**PC 16:0_18:1**

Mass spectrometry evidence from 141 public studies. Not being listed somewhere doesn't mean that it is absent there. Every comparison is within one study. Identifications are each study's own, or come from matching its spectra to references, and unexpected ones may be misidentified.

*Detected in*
* blood plasma (Homo sapiens) — 23 studies
* liver (Mus musculus) — 10 studies
* blood plasma (Mus musculus) — 8 studies
* blood serum (Homo sapiens) — 5 studies
* heart (Mus musculus) — 4 studies
* blood plasma (Rattus norvegicus) — 4 studies
* MDA-MB-231 cells (Homo sapiens) — 3 studies
* feces (Homo sapiens) — 3 studies
* MIA PaCa-2 cells (Homo sapiens) — 3 studies
* brain (Mus musculus) — 3 studies
* cecal contents (Mus musculus) — 3 studies
* blood serum (Mus musculus) — 3 studies
* cerebrospinal fluid (Homo sapiens) — 2 studies
* urine (Homo sapiens) — 2 studies
* A549 cells (Homo sapiens) — 2 studies
* left ventricle (Homo sapiens) — 2 studies
* PANC-1 cells (Homo sapiens) — 2 studies
* Hep3B cells (Homo sapiens) — 2 studies
* ear skin (Mus musculus) — 2 studies
* feces (Mus musculus) — 2 studies
* skeletal muscle (Mus musculus) — 2 studies
* white adipose tissue (Mus musculus) — 2 studies
* bone marrow-derived macrophages (Mus musculus) — 2 studies
* hippocampus (Mus musculus) — 2 studies
* colon contents (Mus musculus) — 2 studies
* CD8+ T cells (Mus musculus) — 2 studies
* cerebrum (Mus musculus) — 2 studies
* right ventricle (Ovis aries) — 2 studies
* right ventricle (Rattus norvegicus) — 2 studies
* aerial parts (Arabidopsis thaliana) — 1 study
* shoot (Arabidopsis thaliana) — 1 study
* skeletal muscle (Bos taurus) — 1 study
* MDCK cells (Canis lupus familiaris) — 1 study
* 1771 cells (Canis lupus familiaris) — 1 study
* 17CM98 cells (Canis lupus familiaris) — 1 study
* Abram cells (Canis lupus familiaris) — 1 study
* Angus cells (Canis lupus familiaris) — 1 study
* Bliley cells (Canis lupus familiaris) — 1 study
* C2 cells (Canis lupus familiaris) — 1 study
* CML10C2 cells (Canis lupus familiaris) — 1 study
* CML6M cells (Canis lupus familiaris) — 1 study
* CMT12 cells (Canis lupus familiaris) — 1 study
* CMT27 cells (Canis lupus familiaris) — 1 study
* CTAC cells (Canis lupus familiaris) — 1 study
* Cindy-HSA cells (Canis lupus familiaris) — 1 study
* D17 cells (Canis lupus familiaris) — 1 study
* DH82 cells (Canis lupus familiaris) — 1 study
* Den-HSA cells (Canis lupus familiaris) — 1 study
* Gracie cells (Canis lupus familiaris) — 1 study
* HMPOS cells (Canis lupus familiaris) — 1 study
* Jones cells (Canis lupus familiaris) — 1 study
* Kinsey cells (Canis lupus familiaris) — 1 study
* McKinley cells (Canis lupus familiaris) — 1 study
* Moresco cells (Canis lupus familiaris) — 1 study
* Nike cells (Canis lupus familiaris) — 1 study
* OS24 cells (Canis lupus familiaris) — 1 study
* OSA8 cells (Canis lupus familiaris) — 1 study
* PARKS cells (Canis lupus familiaris) — 1 study
* SB cells (Canis lupus familiaris) — 1 study
* STSA-1 cells (Canis lupus familiaris) — 1 study
* Tyler1 cells (Canis lupus familiaris) — 1 study
* Tyler2 cells (Canis lupus familiaris) — 1 study
* Yamane cells (Canis lupus familiaris) — 1 study
* skeletal muscle (Danio rerio) — 1 study
* whole body (Haemonchus contortus) — 1 study
* HEK293 cells (Homo sapiens) — 1 study
* dried blood spots (Homo sapiens) — 1 study
* tongue (Homo sapiens) — 1 study
* liver (Homo sapiens) — 1 study
* dedifferentiated liposarcoma cells (Homo sapiens) — 1 study
* CD4+ T cells (Homo sapiens) — 1 study
* breast milk (Homo sapiens) — 1 study
* subcutaneous adipose tissue (Homo sapiens) — 1 study
* visceral adipose tissue (Homo sapiens) — 1 study
* bone (Homo sapiens) — 1 study
* fallopian tube epithelial cells (Homo sapiens) — 1 study
* ovarian cancer cells (Homo sapiens) — 1 study
* A375 cells (Homo sapiens) — 1 study
* A549 cells (Homo sapiens with Rickettsia parkeri) — 1 study
* umbilical cord blood plasma (Homo sapiens) — 1 study
* HCT116 spheroids (Homo sapiens) — 1 study
* HT-29 spheroids (Homo sapiens) — 1 study
* aortic valve (Homo sapiens) — 1 study
* U2OS cells (Homo sapiens) — 1 study
* MCF-7 cells (Homo sapiens) — 1 study
* T-47D cells (Homo sapiens) — 1 study
* articular chondrocytes (Homo sapiens) — 1 study
* temporal cortex (Brodmann area 38) (Homo sapiens) — 1 study
* RCC4 cells (Homo sapiens) — 1 study
* dorsolateral prefrontal cortex (Homo sapiens) — 1 study
* HT-1080 cells (Homo sapiens) — 1 study
* adipocyte spheroids (Homo sapiens) — 1 study
* brain (Mesocricetus auratus) — 1 study
* C2C12 cells (Mus musculus) — 1 study
* adrenal gland (Mus musculus) — 1 study
* brown adipose tissue (Mus musculus) — 1 study
* eye (Mus musculus) — 1 study
* kidney (Mus musculus) — 1 study
* small intestine (Mus musculus) — 1 study
* testis (Mus musculus) — 1 study
* cecal contents (Mus musculus with Clostridioides difficile) — 1 study
* optic nerve (Mus musculus) — 1 study
* gastroesophageal junction (Mus musculus) — 1 study
* skin (Mus musculus) — 1 study
* blood plasma (Mus musculus with Plasmodium chabaudi) — 1 study
* cerebral cortex (Mus musculus) — 1 study
* cerebellum (Mus musculus) — 1 study
* hypothalamus (Mus musculus) — 1 study
* medulla (Mus musculus) — 1 study
* midbrain (Mus musculus) — 1 study
* olfactory bulb (Mus musculus) — 1 study
* pons (Mus musculus) — 1 study
* thalamus (Mus musculus) — 1 study
* basal ganglia (Mus musculus) — 1 study
* cecum (Mus musculus with Escherichia coli) — 1 study
* cecum (Mus musculus) — 1 study
* retina (Mus musculus) — 1 study
* spleen B cells (Mus musculus) — 1 study
* embryonic fibroblasts (Mus musculus) — 1 study
* lung airways (Mus musculus) — 1 study
* isocortex (Mus musculus) — 1 study
* cultured kidney cells (Mus musculus) — 1 study
* lung (Mus musculus) — 1 study
* lung (Mus musculus with Mycobacterium tuberculosis) — 1 study
* colon mucosa (Mus musculus) — 1 study
* inguinal adipose tissue (Mus musculus) — 1 study
* perigonadal adipose tissue (Mus musculus) — 1 study
* KPC cells (Mus musculus) — 1 study
* stomach contents (Mus musculus) — 1 study
* proximal small intestine contents (Mus musculus) — 1 study
* mid small intestine contents (Mus musculus) — 1 study
* distal small intestine contents (Mus musculus) — 1 study
* NIH-3T3 cells (Mus musculus) — 1 study
* bone marrow myeloid cells (Mus musculus) — 1 study
* heart ventricle (Mus musculus) — 1 study
* liver tumor (Mus musculus) — 1 study
* bronchoalveolar lavage fluid (Mus musculus) — 1 study
* articular chondrocytes (Mus musculus) — 1 study
* pancreatic tumor cancer cells (Mus musculus) — 1 study
* gastrocnemius muscle (Mus musculus) — 1 study
* spinal cord (Mus musculus) — 1 study
* cultured cells (Mycoplasma mycoides) — 1 study
* white adipose tissue (Myotis lucifugus) — 1 study
* aerial parts (Oryza sativa) — 1 study
* blood serum (Rattus norvegicus) — 1 study
* gastrocnemius muscle (Rattus norvegicus) — 1 study
* heart (Rattus norvegicus) — 1 study
* kidney (Rattus norvegicus) — 1 study
* lung (Rattus norvegicus) — 1 study
* liver (Rattus norvegicus) — 1 study
* brown adipose tissue (Rattus norvegicus) — 1 study
* white adipose tissue (Rattus norvegicus) — 1 study
* aerial parts (Solanum melongena) — 1 study
* optic chiasm (Xenopus laevis) — 1 study
* optic tectum (Xenopus laevis) — 1 study
* feces (microbial community with Homo sapiens) — 1 study

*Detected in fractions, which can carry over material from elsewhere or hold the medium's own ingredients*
* egg, lipid extract (Apis mellifera) — 1 study
* skeletal muscle, mitochondria (Homo sapiens) — 1 study
* frontal cortex, extracellular vesicles (Homo sapiens) — 1 study
* endothelial cells, extracellular vesicles (Mus musculus) — 1 study
* heart, mitochondria (Mus musculus) — 1 study
* NIH-3T3 cells, nucleus (Mus musculus) — 1 study
* NIH-3T3 cells, membranes (Mus musculus) — 1 study
* skeletal muscle, mitochondria (Mus musculus) — 1 study
* blood plasma, lipoprotein fractions (Mus musculus) — 1 study
* kidney cortex, mitochondria (Rattus norvegicus) — 1 study

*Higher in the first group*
* pansteatitis vs healthy, in males — adipose tissue of wild-caught male Mozambique tilapia from Loskop Dam — 4.4× (n=9)
* TLR2 ligand (48 h) vs untreated — bone marrow-derived macrophages from male C57BL/6J mice — 2.3× (n=4)
* TLR3 ligand (48 h) vs untreated — bone marrow-derived macrophages from male C57BL/6J mice — 2.1× (n=4)
* TLR4 ligand (48 h) vs untreated — bone marrow-derived macrophages from male C57BL/6J mice — 2.5× (n=4)
* TLR7 ligand (48 h) vs untreated — bone marrow-derived macrophages from male C57BL/6J mice — 3.8× (n=4); this study has 3 more such comparisons
* TLR7 ligand (24 h) vs untreated — bone marrow-derived macrophages differentiated in culture from C57BL/6J mice — 1.7× (n=4)
* TLR9 ligand (24 h) vs untreated — bone marrow-derived macrophages differentiated in culture from C57BL/6J mice — 1.5× (n=4)
* TLR2 ligand (48 h) vs untreated — bone marrow-derived macrophages differentiated in culture from C57BL/6J mice — 2.3× (n=4)
* TLR3 ligand (48 h) vs untreated — bone marrow-derived macrophages differentiated in culture from C57BL/6J mice — 1.5× (n=4); this study has 3 more such comparisons
* TLR2 ligand (48 h) vs untreated, wild type — bone marrow-derived macrophages from C57BL/6J mice — 2.6× (n=4)
* TLR3 ligand (48 h) vs untreated, wild type — bone marrow-derived macrophages from C57BL/6J mice — 1.8× (n=3)
* TLR4 ligand (48 h) vs untreated, wild type — bone marrow-derived macrophages from C57BL/6J mice — 2.7× (n=4)
* TLR2 ligand (48 h) vs untreated, TRIF knockout — bone marrow-derived macrophages from C57BL/6J mice — 2.2× (n=4); this study has 2 more such comparisons
* TLR2 ligand (48 h) vs untreated — bone marrow-derived macrophages from C57BL/6J mice — 2.6× (n=4)
* TLR3 ligand (48 h) vs untreated — bone marrow-derived macrophages from C57BL/6J mice — 1.8× (n=4)
* TLR4 ligand (48 h) vs untreated — bone marrow-derived macrophages from C57BL/6J mice — 3.2× (n=4)
* TLR7 ligand (48 h) vs untreated — bone marrow-derived macrophages from C57BL/6J mice — 3.5× (n=4); this study has 2 more such comparisons
* interferon-beta vs untreated — bone marrow-derived macrophages from C57BL/6J mice, wild-type — 1.6× (n=4)
* TLR3 ligand vs untreated — bone marrow-derived macrophages from C57BL/6J mice, wild-type — 1.7× (n=4)
* TLR4 ligand vs untreated — bone marrow-derived macrophages from C57BL/6J mice, wild-type — 3.1× (n=4)
* TLR4 ligand plus interferon-gamma vs untreated — bone marrow-derived macrophages from C57BL/6J mice, wild-type — 2.6× (n=4); this study has 3 more such comparisons
* 30 h after C. difficile challenge vs before challenge — cecal content of cefoperazone-treated adult C57BL/6 mice — 3× (n=7)
* PFOA vs vehicle — liver of male humanized PPARa mice — 1.5× (n=5)

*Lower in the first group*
* vemurafenib-resistant vs parental — human A375 melanoma cells — 2.7× (n=4)
* alkylglycerol diet vs standard chow, in non-transgenic mice — blood plasma of 26-week-old female mice — 1.8× (n=11)
* streptozotocin-induced diabetes (16 weeks) vs non-diabetic vehicle — blood plasma of adult male FVB/NJ mice — 1.6× (n=6)
* skeletonised bone after 219-872 days outdoors vs fresh bone before placement — anterior midshaft tibial cortical bone of human female body donors — 13× (n=4)
* 3 months after delivery vs at delivery — breast milk of lactating women — 1.7× (n=44)
* G6pd knockout vs G6pd control — activated splenic naive CD8+ T cells from male C57BL/6J mice, cultured with anti-CD3, anti-CD28 and IL-2 for 24 h — 1.8× (n=3)
* Spade vs wild type at 10 weeks — ear skin of mice at 10 weeks of age — 1.7× (n=3)
* Scd1-defective (Scd1 ab-2J) vs wild type — liver of 6-week-old male C57BL/6J mice — 2.7× (n=5)
* soraphen A (48 h) vs DMSO — mouse NIH-3T3 fibroblasts — 2.5× (n=3)
* TOFA (48 h) vs DMSO — mouse NIH-3T3 fibroblasts — 2.3× (n=3)
* Scd1-defective (Scd1 ab-2J) vs wild type — white abdominal fat of 6-week-old male C57BL/6J mice — 2.3× (n=5)